== Candida albicans MRS7 (Mrs7p) ==

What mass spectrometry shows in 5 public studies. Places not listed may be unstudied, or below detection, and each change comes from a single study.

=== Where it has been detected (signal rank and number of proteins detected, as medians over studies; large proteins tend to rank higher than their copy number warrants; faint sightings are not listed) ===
- cultured cells [#1300 of 3600 (3 studies, 550 to 1800)]
- bone marrow-derived macrophages (Mus musculus with Candida albicans) [#4100 of 9300 (1 study)]

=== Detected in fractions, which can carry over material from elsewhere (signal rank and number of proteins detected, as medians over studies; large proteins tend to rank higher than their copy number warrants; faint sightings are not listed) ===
- cultured cells, mitochondria [#180 of 2000 (1 study)]